Title: Nitrate reductase molybdenum cofactor assembly chaperone NarJ (narJ) in Escherichia coli

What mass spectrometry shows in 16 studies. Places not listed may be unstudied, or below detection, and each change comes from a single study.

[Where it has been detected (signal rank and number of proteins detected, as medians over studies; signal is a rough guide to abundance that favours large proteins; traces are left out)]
cultured cells; #900 of 2000 (13 studies, middle half 760 to 1300)

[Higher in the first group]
biofilms of Escherichia coli strain Ec775 | TMN vs water control | 2.1× (n=4)
Escherichia coli ATCC 25922 grown to early stationary phase in Mueller-Hinton broth | nitroxoline-resistant mutant M1 vs wild type | 4.3× (n=4)
Escherichia coli BW25113 cells grown anaerobically in LB with nitrate | tusA deletion vs wild type | 1.9× (n=3)
Escherichia coli BW25113 cells grown anaerobically in LB with nitrate | mnmA deletion vs wild type | 1.8× (n=3)

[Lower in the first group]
Escherichia coli K-12 MG1655 cells | L31 deletion vs wild type | 5.8× (n=3)
Escherichia coli BW25113 cultures | CP4-57 prophage deletion vs wild type, mid-log in LB | 1.7× (n=3)
Escherichia coli BW25113 cultures carrying the pMW118 vector | CP4-57 prophage deletion vs wild type, both with pMW118 vector | quantified only in wild type (n=3)
Escherichia coli BW25113 cultures carrying the pMW118 vector | ssrA deletion vs wild type, both with pMW118 vector | 3.4× (n=3)
Escherichia coli clinical strain B36 cells | human serum vs RPMI medium, 2 h | 5.6× (n=6)
Escherichia coli clinical strain MS14384 cells | human serum vs RPMI medium, 2 h | 2.2× (n=6)
Escherichia coli clinical strain MS14387 cells | human serum vs RPMI medium, 2 h | 4.4× (n=6)
uropathogenic Escherichia coli CFT073 cells grown in MOPS glucose minimal medium | fur deletion vs wild type, anaerobic growth | 7× (n=3)
Escherichia coli K-12 MG1655 cells grown in MOPS glucose minimal medium | fur deletion vs wild type, anaerobic growth | 41× (n=3)
Escherichia coli K-12 MG1655 cells grown in MOPS glucose minimal medium | aerobic vs anaerobic growth, wild type | 36× (n=3)
Escherichia coli BW25113 cells grown anaerobically in LB with nitrate | 2,2'-dipyridyl (iron chelation) vs no chelator, in tusA deletion | 1.9× (n=3)
Escherichia coli BW25113 cells grown in Mueller Hinton broth, stationary phase | tolC ybjP double deletion vs wild type, stationary phase | 3× (n=3)